**Epoxide hydrolase (Jheh3), Drosophila melanogaster [Q7K1W4]**

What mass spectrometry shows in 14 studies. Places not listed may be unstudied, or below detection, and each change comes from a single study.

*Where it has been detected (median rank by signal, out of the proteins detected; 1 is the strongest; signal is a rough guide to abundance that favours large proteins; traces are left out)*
- midgut; no. 270 of 1400 (3 studies, 110 to 590)
- larva; no. 950 of 5100 (2 studies, 510 to 1400)
- trachea; no. 380 of 700 (1 study)
- embryo; no. 870 of 1600 (1 study)
- whole body; no. 1600 of 4900 (2 studies, 1500 to 1700)
- flight muscle; no. 1500 of 2200 (1 study)
- head; no. 2400 of 5300 (3 studies, 2000 to 3100)
- prepupa; no. 2700 of 6900 (1 study)
- testis; no. 2600 of 5700 (1 study)

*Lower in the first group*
- P. entomophila infection (16 h) vs uninfected — dissected guts of adult female Drosophila melanogaster — 1.5-fold (n=5)

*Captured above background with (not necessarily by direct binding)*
- Golgi Mgat2-TurboID vs cytosolic V5-TurboID labeling — NeutrAvidin pull-downs of biotinylated proteins from fat body of Drosophila melanogaster larvae 6 h after wing imaginal disc ablation — 9.4-fold (n=3)
- ER BirA*G3-ER vs cytosolic V5-TurboID labeling — NeutrAvidin pull-downs of biotinylated proteins from fat body of Drosophila melanogaster larvae 6 h after wing imaginal disc ablation — 10-fold (n=3)
- Golgi Mgat2-TurboID vs lacZ without TurboID — NeutrAvidin pull-downs of biotinylated proteins from fat body of Drosophila melanogaster larvae 6 h after wing imaginal disc ablation — quantified only in Golgi Mgat2-TurboID (n=3)
- Golgi Mgat2-TurboID vs lacZ without TurboID — NeutrAvidin pull-downs of biotinylated proteins from fat body of non-ablated Drosophila melanogaster larvae, sampled at the 6 h time point — quantified only in Golgi Mgat2-TurboID (n=3)